# Plasma proteome of adults with acute myeloid leukemia during chemotherapy-induced neutropenia (Homo sapiens)

Undepleted blood plasma was collected repeatedly from adults with acute myeloid leukemia while they were neutropenic after intensive chemotherapy, a period in which fever and infections are common. All time points from all patients, with and without fever, are combined here. Proteins were measured by label-free mass spectrometry of digested whole plasma, so only the more abundant circulating proteins are quantified.

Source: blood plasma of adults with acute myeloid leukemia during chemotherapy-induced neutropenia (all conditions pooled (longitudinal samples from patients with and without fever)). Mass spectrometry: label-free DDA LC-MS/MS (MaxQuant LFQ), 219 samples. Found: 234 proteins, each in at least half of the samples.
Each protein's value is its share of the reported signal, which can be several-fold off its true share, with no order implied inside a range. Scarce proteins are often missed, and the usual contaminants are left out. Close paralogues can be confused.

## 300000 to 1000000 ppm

| symbol | protein id | protein name |
| --- | --- | --- |
| ALB | P02768 | Albumin |

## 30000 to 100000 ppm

| gene | accession | protein |
| --- | --- | --- |
| FGA | P02671 | Fibrinogen alpha chain |
| FGB | P02675 | Fibrinogen beta chain |
| FGG | P02679 | Fibrinogen gamma chain |
| HP | P00738 | Haptoglobin |
| IGHG1 | P01857 | Immunoglobulin heavy constant gamma 1 |
| SERPINA1 | P01009 | Alpha-1-antitrypsin |
| TF | P02787 | Serotransferrin |

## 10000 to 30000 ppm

| gene | accession | description |
| --- | --- | --- |
| A2M | P01023 | Alpha-2-macroglobulin |
| APOA1 | P02647 | Apolipoprotein A-I |
| APOB | P04114 | Apolipoprotein B-100 |
| C3 | P01024 | Complement C3 |
| C4B | P0C0L5 | Complement C4-B |
| HPX | P02790 | Hemopexin |
| IGHA1 | P01876 | Immunoglobulin heavy constant alpha 1 |
| IGHG2 | P01859 | Immunoglobulin heavy constant gamma 2 |
| IGKC | P01834 | Immunoglobulin kappa constant |
| IGLC3 | P0DOY3 | Immunoglobulin lambda constant 3 |
| ORM1 | P02763 | Alpha-1-acid glycoprotein 1 |

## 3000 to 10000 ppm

| gene | protein id | protein name |
| --- | --- | --- |
| A1BG | P04217 | Alpha-1B-glycoprotein |
| APOA2 | P02652 | Apolipoprotein A-II |
| APOH | P02749 | Beta-2-glycoprotein 1 |
| CFB | P00751 | Complement factor B |
| CFH | P08603 | Complement factor H |
| CP | P00450 | Ceruloplasmin |
| FN1 | P02751 | Fibronectin |
| GC | P02774 | Vitamin D-binding protein |
| IGHM | P01871 | Immunoglobulin heavy constant mu |
| PLG | P00747 | Plasminogen |
| SERPINA3 | P01011 | Alpha-1-antichymotrypsin |
| TTR | P02766 | Transthyretin |

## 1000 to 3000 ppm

| gene | protein id | protein name |
| --- | --- | --- |
| AHSG | P02765 | Alpha-2-HS-glycoprotein |
| APOA4 | P06727 | Apolipoprotein A-IV |
| APOE | P02649 | Apolipoprotein E |
| AZGP1 | P25311 | Zinc-alpha-2-glycoprotein |
| C4BPA | P04003 | C4b-binding protein alpha chain |
| C5 | P01031 | Complement C5 |
| CLU | P10909 | Clusterin |
| F2 | P00734 | Prothrombin |
| HRG | P04196 | Histidine-rich glycoprotein |
| IGHG3 | P01860 | Immunoglobulin heavy constant gamma 3 |
| IGHG4 | P01861 | Immunoglobulin heavy constant gamma 4 |
| IGLL5/IGLC1 | B9A064 | Immunoglobulin lambda-like polypeptide 5 |
| ITIH1 | P19827 | Inter-alpha-trypsin inhibitor heavy chain H1 |
| ITIH2 | P19823 | Inter-alpha-trypsin inhibitor heavy chain H2 |
| ITIH4 | B7ZKJ8 | ITIH4 protein |
| KNG1 | P01042 | Kininogen-1 |
| LRG1 | P02750 | Leucine-rich alpha-2-glycoprotein |
| ORM2 | P19652 | Alpha-1-acid glycoprotein 2 |
| SAA1 | P0DJI8 | Serum amyloid A-1 protein |
| SAA2 | P0DJI9 | Serum amyloid A-2 protein |
| SERPINC1 | P01008 | Antithrombin-III |
| SERPINF2 | P08697 | Alpha-2-antiplasmin |
| SERPING1 | P05155 | Plasma protease C1 inhibitor |
| VTN | P04004 | Vitronectin |

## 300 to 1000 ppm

| gene | protein id | description |
| --- | --- | --- |
| AFM | P43652 | Afamin |
| AGT | P01019 | Angiotensinogen |
| AMBP | P02760 | Protein AMBP |
| APCS | P02743 | Serum amyloid P-component |
| APOC1 | P02654 | Apolipoprotein C-I |
| APOC2 | P02655 | Apolipoprotein C-II |
| APOC3 | P02656 | Apolipoprotein C-III |
| APOD | P05090 | Apolipoprotein D |
| C1R | P00736 | Complement C1r subcomponent |
| C1S | P09871 | Complement C1s subcomponent |
| C4A | P0C0L4 | Complement C4-A |
| C6 | P13671 | Complement component C6 |
| C7 | P10643 | Complement component C7 |
| C9 | P02748 | Complement component C9 |
| CD5L | O43866 | CD5 antigen-like |
| CFI | P05156 | Complement factor I |
| CRP | P02741 | C-reactive protein |
| F12 | P00748 | Coagulation factor XII |
| GSN | P06396 | Gelsolin |
| HBA1 | P69905 | Hemoglobin subunit alpha |
| HBB | P68871 | Hemoglobin subunit beta |
| IGHA2 | A0A0G2JMB2 | Immunoglobulin heavy constant alpha 2 |
| IGHV3-15 | A0A0B4J1V0 | Immunoglobulin heavy variable 3-15 |
| IGKV1-33/IGKV1D-33 | P01594 | Immunoglobulin kappa variable 1-33 |
| IGKV2D-28/IGKV2-28 | P01615 | Immunoglobulin kappa variable 2D-28 |
| IGKV3-15 | P01624 | Immunoglobulin kappa variable 3-15 |
| IGKV3-20 | P01619 | Immunoglobulin kappa variable 3-20 |
| IGKV4-1 | P06312 | Immunoglobulin kappa variable 4-1 |
| IGLV3-21 | P80748 | Immunoglobulin lambda variable 3-21 |
| ITIH3 | Q06033 | Inter-alpha-trypsin inhibitor heavy chain H3 |
| JCHAIN | P01591 | Immunoglobulin J chain |
| KLKB1 | P03952 | Plasma kallikrein |
| PON1 | P27169 | Serum paraoxonase/arylesterase 1 |
| PROS1 | P07225 | Vitamin K-dependent protein S |
| RBP4 | P02753 | Retinol-binding protein 4 |
| SAA4 | P35542 | Serum amyloid A-4 protein |
| SERPIND1 | P05546 | Heparin cofactor 2 |

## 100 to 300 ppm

| symbol | accession | name |
| --- | --- | --- |
| APOL1 | O14791 | Apolipoprotein L1 |
| APOM | O95445 | Apolipoprotein M |
| C1QB | P02746 | Complement C1q subcomponent subunit B |
| C1QC | P02747 | Complement C1q subcomponent subunit C |
| C8A | P07357 | Complement component C8 alpha chain |
| C8B | P07358 | Complement component C8 beta chain |
| CFHR1 | Q03591 | Complement factor H-related protein 1 |
| CPN1 | P15169 | Carboxypeptidase N catalytic chain |
| CPN2 | P22792 | Carboxypeptidase N subunit 2 |
| FBLN1 | P23142 | Fibulin-1 |
| HABP2 | Q14520 | Factor VII-activating protease |
| HPR | P00739 | Haptoglobin-related protein |
| IGFALS | P35858 | Insulin-like growth factor-binding protein complex acid labile subunit |
| IGHV3-30-3 | P0DP02 | Immunoglobulin heavy variable 3-30-3 |
| IGHV3-30-5/IGHV3-30 | P0DP03 | Immunoglobulin heavy variable 3-30-5 |
| IGHV3-7 | P01780 | Immunoglobulin heavy variable 3-7 |
| IGHV3-72 | A0A0B4J1Y9 | Immunoglobulin heavy variable 3-72 |
| IGKV1-5 | P01602 | Immunoglobulin kappa variable 1-5 |
| IGKV2-24/IGKV2D-24 | A0A0C4DH68 | Immunoglobulin kappa variable 2-24 |
| IGKV3-11/IGKV3D-11 | P04433 | Immunoglobulin kappa variable 3-11 |
| IGLV1-47 | P01700 | Immunoglobulin lambda variable 1-47 |
| IGLV1-51 | P01701 | Immunoglobulin lambda variable 1-51 |
| IGLV2-11 | P01706 | Immunoglobulin lambda variable 2-11 |
| IGLV3-10 | A0A075B6K4 | Immunoglobulin lambda variable 3-10 |
| LBP | P18428 | Lipopolysaccharide-binding protein |
| LUM | P51884 | Lumican |
| PGLYRP2 | Q96PD5 | N-acetylmuramoyl-L-alanine amidase |
| SERPINA6 | P08185 | Corticosteroid-binding globulin |
| SERPINA7 | P05543 | Thyroxine-binding globulin |
| SERPINF1 | P36955 | Pigment epithelium-derived factor |
| VWF | P04275 | von Willebrand factor |

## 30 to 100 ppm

| gene | accession | name |
| --- | --- | --- |
| A0A0G2JRQ6 | A0A0G2JRQ6 | Ig-like domain-containing protein |
| APOF | Q13790 | Apolipoprotein F |
| ATRN | O75882 | Attractin |
| B2M | P61769 | Beta-2-microglobulin |
| C1QA | P02745 | Complement C1q subcomponent subunit A |
| C1RL | Q9NZP8 | Complement C1r subcomponent-like protein |
| C2 | P06681 | Complement C2 |
| C4BPB | P20851 | C4b-binding protein beta chain |
| C8G | P07360 | Complement component C8 gamma chain |
| CD14 | P08571 | Monocyte differentiation antigen CD14 |
| CFD | P00746 | Complement factor D |
| CFHR5 | Q9BXR6 | Complement factor H-related protein 5 |
| CFP | P27918 | Properdin |
| CLEC3B | P05452 | Tetranectin |
| CPB2 | Q96IY4 | Carboxypeptidase B2 |
| ECM1 | Q16610 | Extracellular matrix protein 1 |
| EFEMP1 | Q12805 | EGF-containing fibulin-like extracellular matrix protein 1 |
| F10 | P00742 | Coagulation factor X |
| F13A1 | P00488 | Coagulation factor XIII A chain |
| F13B | P05160 | Coagulation factor XIII B chain |
| F5 | P12259 | Coagulation factor V |
| F9 | P00740 | Coagulation factor IX |
| FCGBP | Q9Y6R7 | IgGFc-binding protein |
| FCN3 | O75636 | Ficolin-3 |
| GPLD1 | P80108 | Phosphatidylinositol-glycan-specific phospholipase D |
| GPX3 | P22352 | Glutathione peroxidase 3 |
| IGHD | P01880 | Immunoglobulin heavy constant delta |
| IGHV1-2 | P23083 | Immunoglobulin heavy variable 1-2 |
| IGHV1-3 | A0A0C4DH29 | Immunoglobulin heavy variable 1-3 |
| IGHV3-49 | A0A0A0MS15 | Immunoglobulin heavy variable 3-49 |
| IGHV3-74 | A0A0B4J1X5 | Immunoglobulin heavy variable 3-74 |
| IGHV3-9/IGHV3-43D | P01782 | Immunoglobulin heavy variable 3-9 |
| IGHV4-34 | P06331 | Immunoglobulin heavy variable 4-34 |
| IGHV5-10-1 | A0A0J9YXX1 | Immunoglobulin heavy variable 5-10-1 |
| IGHV5-51 | A0A0C4DH38 | Immunoglobulin heavy variable 5-51 |
| IGHV6-1 | A0A0B4J1U7 | Immunoglobulin heavy variable 6-1 |
| IGKV1-17 | P01599 | Immunoglobulin kappa variable 1-17 |
| IGKV1-27 | A0A075B6S5 | Immunoglobulin kappa variable 1-27 |
| IGKV1D-39/IGKV1-39 | P04432 | Immunoglobulin kappa variable 1D-39 |
| IGKV2D-29 | A0A5H1ZRS9 | Immunoglobulin kappa variable 2D-29 |
| IGLC7 | A0M8Q6 | Immunoglobulin lambda constant 7 |
| IGLV1-40 | P01703 | Immunoglobulin lambda variable 1-40 |
| IGLV3-19 | P01714 | Immunoglobulin lambda variable 3-19 |
| IGLV3-25 | P01717 | Immunoglobulin lambda variable 3-25 |
| IGLV4-69 | A0A075B6H9 | Immunoglobulin lambda variable 4-69 |
| LGALS3BP | Q08380 | Galectin-3-binding protein |
| LPA | P08519 | Apolipoprotein(a) |
| MST1 | P26927 | Hepatocyte growth factor-like protein |
| PRG4 | Q92954 | Proteoglycan 4 |
| PZP | P20742 | Pregnancy zone protein |
| SERPINA10 | Q9UK55 | Protein Z-dependent protease inhibitor |
| SERPINA4 | P29622 | Kallistatin |

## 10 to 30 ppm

| gene | protein id | protein |
| --- | --- | --- |
| ADIPOQ | Q15848 | Adiponectin |
| APOC4 | P55056 | Apolipoprotein C-IV |
| BCHE | P06276 | Cholinesterase |
| BTD | P43251 | Biotinidase |
| CFHR2 | P36980 | Complement factor H-related protein 2 |
| CFHR3 | Q02985 | Complement factor H-related protein 3 |
| CNDP1 | Q96KN2 | Beta-Ala-His dipeptidase |
| F11 | P03951 | Coagulation factor XI |
| FCGR3A | P08637 | Low affinity immunoglobulin gamma Fc region receptor III-A |
| FCN2 | Q15485 | Ficolin-2 |
| FETUB | Q9UGM5 | Fetuin-B |
| HGFAC | Q04756 | Hepatocyte growth factor activator serine protease |
| IGFBP3 | P17936 | Insulin-like growth factor-binding protein 3 |
| IGHV2-26 | A0A0B4J1V2 | Immunoglobulin heavy variable 2-26 |
| IGHV2-70D/IGHV2-70 | A0A0C4DH43 | Immunoglobulin heavy variable 2-70D |
| IGHV3-35 | A0A0C4DH35 | Probable non-functional immunoglobulin heavy variable 3-35 |
| IGHV3-38 | A0A0C4DH36 | Probable non-functional immunoglobulin heavy variable 3-38 |
| IGHV4-28 | A0A0C4DH34 | Immunoglobulin heavy variable 4-28 |
| IGKV1-16 | P04430 | Immunoglobulin kappa variable 1-16 |
| IGKV1-8/IGKV1-9 | A0A0C4DH67 | Immunoglobulin kappa variable 1-8 |
| IGKV2-30 | P06310 | Immunoglobulin kappa variable 2-30 |
| IGKV6D-21 | A0A0A0MT36 | Immunoglobulin kappa variable 6D-21 |
| IGLV3-9 | A0A075B6K5 | Immunoglobulin lambda variable 3-9 |
| IGLV6-57 | P01721 | Immunoglobulin lambda variable 6-57 |
| IGLV8-61 | A0A075B6I0 | Immunoglobulin lambda variable 8-61 |
| LCAT | P04180 | Phosphatidylcholine-sterol acyltransferase |
| MASP1 | P48740 | Mannan-binding lectin serine protease 1 |
| MBL2 | P11226 | Mannose-binding protein C |
| PIGR | P01833 | Polymeric immunoglobulin receptor |
| PLTP | P55058 | Phospholipid transfer protein |
| PROC | P04070 | Vitamin K-dependent protein C |
| QSOX1 | O00391 | Sulfhydryl oxidase 1 |
| SELENOP | P49908 | Selenoprotein P |
| SERPINA5 | P05154 | Plasma serine protease inhibitor |
| SHBG | P04278 | Sex hormone-binding globulin |
| TGFBI | Q15582 | Transforming growth factor-beta-induced protein ig-h3 |

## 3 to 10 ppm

| symbol | protein id | description |
| --- | --- | --- |
| ACTB | P60709 | Actin, cytoplasmic 1 |
| CDH5 | P33151 | Cadherin-5 |
| CETP | P11597 | Cholesteryl ester transfer protein |
| CFHR4 | Q92496 | Complement factor H-related protein 4 |
| CST3 | P01034 | Cystatin-C |
| FGL1 | Q08830 | Fibrinogen-like protein 1 |
| HBD | P02042 | Hemoglobin subunit delta |
| IGHV1-69 | P01742 | Immunoglobulin heavy variable 1-69 |
| IGHV4-4 | A0A075B6R2 | Immunoglobulin heavy variable 4-4 |
| IGKV2D-40/IGKV2-40 | P01614 | Immunoglobulin kappa variable 2D-40 |
| IGLV2-18 | A0A075B6J9 | Immunoglobulin lambda variable 2-18 |
| IGLV5-45/IGLV5-39 | A0A087WSX0 | Immunoglobulin lambda variable 5-45 |
| IGLV9-49 | A0A0B4J1Y8 | Immunoglobulin lambda variable 9-49 |
| LYZ | P61626 | Lysozyme C |
| MASP2 | O00187 | Mannan-binding lectin serine protease 2 |
| PROZ | P22891 | Vitamin K-dependent protein Z |

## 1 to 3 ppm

| gene | accession | protein |
| --- | --- | --- |
| ANPEP | P15144 | Aminopeptidase N |
| IGLL1 | P15814 | Immunoglobulin lambda-like polypeptide 1 |
| LCP1 | P13796 | Plastin-2 |
| PI16 | Q6UXB8 | Peptidase inhibitor 16 |
| PVR | P15151 | Poliovirus receptor |
| VCAM1 | P19320 | Vascular cell adhesion protein 1 |

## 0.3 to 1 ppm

| gene name | accession | name |
| --- | --- | --- |
| CD163 | Q86VB7 | Scavenger receptor cysteine-rich type 1 protein M130 |

Albumin leads the list, followed by haptoglobin, alpha-1-antitrypsin, immunoglobulin G1, transferrin and the fibrinogen chains. Haptoglobin and alpha-1-antitrypsin rank higher than in typical healthy plasma, consistent with an acute-phase response. Acute-phase proteins such as alpha-1-acid glycoprotein, alpha-1-antichymotrypsin, serum amyloid A-2 and leucine-rich alpha-2-glycoprotein are prominent, as expected in patients who often have fever or infection. Hemoglobin beta is detected and may partly reflect hemolysis during sample handling. Values are shares of the total measured protein intensity, not absolute amounts. The 219 samples are repeated time points from 26 patients.